Lipid composition of untreated wild-type mouse bone marrow-derived macrophages [1-268 of 537]

Macrophages were grown from the bone marrow of C57BL/6J mice and left unstimulated apart from a medium change. Their lipids were extracted and measured by direct-infusion shotgun lipidomics, which quantifies individual species within classes such as phosphatidylcholines, phosphatidylethanolamines, sphingomyelins, ceramides, free fatty acids, diacylglycerols, triacylglycerols and cholesteryl esters.

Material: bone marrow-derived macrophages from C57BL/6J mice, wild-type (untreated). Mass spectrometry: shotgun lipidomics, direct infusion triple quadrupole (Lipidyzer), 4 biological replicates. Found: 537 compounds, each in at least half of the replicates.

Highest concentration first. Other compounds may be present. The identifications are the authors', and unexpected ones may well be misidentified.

• SM 18:1;O2/16:0
• PC 16:0/18:1
• SM 18:1;O2/24:1
• SM 18:1;O2/24:0
• PC 18:1/18:1
• PE P-16:0/20:4
• PE P-16:0/18:1
• SM 18:1;O2/22:0
• PE 18:0/18:1
• PC 16:0/16:1
• PC 18:0/18:1
• PE 18:1/18:1
• FA 16:0
• PE 18:0/20:4
• PE P-16:0/22:6
• PC 18:1/16:1
• PE P-18:1/20:4
• PE 16:0/18:1
• PC 16:0/16:0
• PE P-18:0/20:4
• FA 18:0
• PE P-18:1/16:0
• FA 18:1
• PE P-18:0/18:1
• PE P-16:0/22:4
• PE 18:0/22:6
• PE 18:1/20:4
• PE P-18:1/18:1
• PC 16:0/20:4
• SM 18:1;O2/18:0
• PC 16:0/18:2
• PE P-18:1/22:6
• PE P-16:0/20:3  seen in 2 of 4
• PC 18:1/18:2
• PE P-16:0/20:1
• PC 18:1/20:4
• PE P-18:0/22:6
• PE 18:1/22:6
• PC 18:0/16:1
• PC 16:0/14:0
• SM 18:1;O2/22:1
• HexCer with a 24:0 acyl chain
• PC 14:0/18:1
• PC 16:0/20:3
• PC 18:0/20:4
• PE 18:1/16:1
• PE 16:0/20:4
• PC 16:0/18:0
• PE P-16:0/20:2
• PE 18:0/20:3  seen in 2 of 4
• PE P-16:0/18:2
• SM 18:1;O2/20:0
• PC 18:0/18:2
• PE P-16:0/16:1
• FA 15:0
• HexCer with a 22:0 acyl chain
• PE 18:0/18:2
• FA 14:0
• PC 18:1/20:3
• PE 18:1/18:2
• PE 16:0/22:6
• PC 16:0/22:5
• PC 16:0/22:6
• FA 17:0
• PE P-18:0/16:0
• PE 18:0/22:4
• FA 16:1
• Cer 18:1;O2/24:0
• LPC 16:0
• PE 16:0/16:1
• PE P-18:0/22:4
• PC 18:1/22:6
• Cer 18:1;O2/24:1
• PE P-18:1/20:3  seen in 2 of 4
• PE P-18:0/20:3  seen in 2 of 4
• PE P-16:0/16:0
• HexCer with a 24:1 acyl chain
• PE O-16:0/18:1
• PE P-18:0/16:1
• PE O-18:0/18:1
• PE P-18:1/16:1
• PE 18:1/20:3  seen in 2 of 4
• PE P-18:1/22:4
• LPC 18:1
• DG 16:0_18:1
• PC 18:0/20:3
• PE O-16:0/20:4
• HexCer 18:1;O2/16:0
• FA 20:4
• SM 18:1;O2/14:0
• PC 14:0/16:1
• PE 18:0/18:0
• PC 16:0/20:2
• PC 15:0/18:1
• PC 18:1/22:5
• LPE 18:0
• PE O-18:0/20:4
• PC 16:0/20:1
• PE P-18:0/18:2
• PE P-16:0/22:1
• TG 18:1_34:1
• PC 18:0/14:0
• PC 16:0/22:4
• PE 18:0/16:1
• DG 18:1_18:1
• PC 18:1/20:2
• PE P-18:0/20:1
• PE 17:0/18:1
• PE P-18:1/20:1
• PE 18:1/22:4
• FA 12:0
• PC 18:1/20:1
• Cer 18:1;O2/16:0
• PE O-16:0/22:6
• PE 18:1/20:2
• PE 18:0/20:2
• LPE 18:1
• PC 18:0/22:6  seen in 3 of 4
• PE 16:0/18:2
• PE P-18:1/18:2
• TG 16:0_34:1
• PC 18:2/16:1
• PC 18:0/22:5
• PC 17:0/18:1
• LPC 18:0
• PE 16:0/22:4
• PE P-18:0/20:2
• PE 18:1/20:1
• Cer 18:1;O2/22:0
• PE P-16:0/18:0
• FA 18:2
• PE P-18:1/20:2
• PE 16:0/20:3  seen in 2 of 4
• PE P-16:0/22:2
• PC 18:0/18:0
• TG 18:0_34:1
• PE O-18:0/22:6
• TG 18:1_34:0
• FA 20:3
• SM 18:1;O2/26:1
• TG 18:1_36:1
• FA 20:1
• CE 18:1
• TG 18:1_36:2
• PE O-16:0/22:4
• PC 18:1/22:4
• TG 16:0_36:1
• FA 22:0
• FA 22:5
• DG 18:0_18:1
• FA 22:6
• TG 18:1_32:0
• DG 16:0_18:0
• PE 18:0/20:1
• PC 18:0/20:2
• TG 16:0_34:0
• PE O-16:0/20:1
• TG 16:0_36:2
• PC 15:0/16:1
• PE 18:2/16:1
• CE 16:0
• FA 24:1
• PE 18:0/16:0
• PC 18:0/22:4
• DG 16:0_16:0
• PC 14:0/20:4
• PE 16:0/20:1
• PC 18:2/20:4
• FA 24:0
• PE 15:0/18:1
• FA 20:2
• PE 16:0/20:2
• PE 14:0/18:1
• PC 20:0/18:1
• FA 20:0
• PE O-18:0/16:0
• TG 16:0_32:0
• TG 18:0_34:0
• PE 18:2/20:4
• TG 18:0_36:1
• TG 18:0_36:2
• PE P-18:0/18:0
• PE 17:0/20:4
• FA 22:1
• FA 22:4
• PC 18:0/20:1
• FA 14:1
• PE P-18:1/18:0
• LPE 16:0
• DG 16:0_16:1
• TG 18:0_32:0
• PE 18:1/14:1
• PE O-18:0/16:1
• PE O-16:0/20:3  seen in 2 of 4
• SM 18:1;O2/26:0
• PC 17:0/16:1
• PE O-18:0/22:4
• PC 14:0/18:2
• PE P-18:1/22:1
• SM 18:1;O2/20:1
• PE P-16:1/18:1
• HexCer 18:1;O2/20:0
• PE P-18:0/22:1
• SM 18:1;O2/18:1
• PC 14:0/14:0
• DG 16:1_18:1
• LPC 16:1
• CE 20:4
• PE 16:0/16:0
• PE O-16:0/16:0
• PE O-18:0/20:3  seen in 2 of 4
• PE 18:0/17:0
• PC 12:0/18:1
• TG 18:1_32:1
• PE O-16:0/20:2
• DG 18:1_20:4
• PC 14:0/20:3
• PE 18:0/15:0
• HexCer 18:1;O2/18:0
• DG 18:1_20:3  seen in 3 of 4
• CE 18:2
• PC 18:1/18:3
• PE O-16:0/16:1
• CE 16:1
• TG 18:1_34:2
• PE 17:0/22:5
• PE O-16:0/18:2
• PE O-18:0/20:1
• HexCer with a 22:1 acyl chain
• PC 16:0/18:3  seen in 3 of 4
• PE O-18:0/18:2
• PC 18:2/20:1  seen in 3 of 4
• TG 16:1_34:1
• TG 18:1_36:0
• DG 14:0_18:1
• PC 18:0/20:0  seen in 3 of 4
• TG 16:0_36:0
• PE 17:0/22:6
• PC 18:2/18:2
• TG 16:0_32:1
• PE P-18:0/22:2
• PC 14:0/20:1  seen in 3 of 4
• PE 17:0/16:1
• PE P-16:0/18:3  seen in 2 of 4
• PC 20:0/16:1  seen in 3 of 4
• PC 16:0/12:0
• Cer 18:0;O2/24:1
• PE P-18:1/22:2
• TG 20:1_34:1
• FA 20:5
• PE 17:0/20:3
• TG 16:0_34:2
• PE P-14:0/18:1
• DG 18:1_18:2
• TG 16:0_35:1
• PC 16:0/14:1  seen in 3 of 4
• PE O-16:0/22:1
• Cer 18:0;O2/24:0
• DG 18:1_20:1
• TG 18:1_33:1
• TG 18:1_38:2
• TG 18:0_32:1
• PC 18:0/12:0  seen in 3 of 4
• PE P-18:2/20:4
• TG 16:0_33:1
• FA 22:2
• PE O-18:0/20:2
• PE 18:2/22:6  seen in 2 of 4

By share of the measured total, sphingomyelin with a 16:0 acyl chain and palmitoyl-oleoyl phosphatidylcholine are the most abundant species, and ether-linked phosphatidylethanolamines (plasmalogens such as PE P-16:0/20:4) are prominent, as expected for macrophage membranes. Triacylglycerols and cholesteryl esters sit low in the ranking, so they make up a small share of the lipids measured in resting cells. Free fatty acids may partly reflect hydrolysis during handling.